**TIF34 (Note:Similar to TIF34 Eukaryotic translation initiation factor 3 subunit I (Yarrowia lipolytica (strain CLIB 122 / E 150))) in Yarrowia lipolytica**

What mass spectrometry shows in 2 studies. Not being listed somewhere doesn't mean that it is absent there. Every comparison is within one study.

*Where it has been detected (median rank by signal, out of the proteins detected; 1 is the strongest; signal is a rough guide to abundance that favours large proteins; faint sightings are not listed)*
- cultured cells; no. 550 of 4300 (2 studies, 420 to 690)

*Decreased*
- Yarrowia lipolytica W29 cells in a time-course culture | 29 h vs 8 h | 1.9x (n=2)
- Yarrowia lipolytica W29 cells in a time-course culture | 50 h vs 8 h | 2x (n=3)